# A0A3Q3A8Z6 (Uncharacterized protein) in Gallus gallus

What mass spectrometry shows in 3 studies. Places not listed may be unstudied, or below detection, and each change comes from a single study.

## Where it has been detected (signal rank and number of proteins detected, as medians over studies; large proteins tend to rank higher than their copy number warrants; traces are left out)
* bursa of Fabricius (Gallus gallus with Reticuloendotheliosis virus): #1800 of 5600 (1 study)
* midbrain: #2800 of 5800 (1 study)

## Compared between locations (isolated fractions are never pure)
* Gallus gallus embryo cells; migrasomes (collagen) vs cell body: 2.4× lower (n=3)
* Gallus gallus embryo cells; migrasomes (trypsin) vs cell body: 2.2× lower (n=2)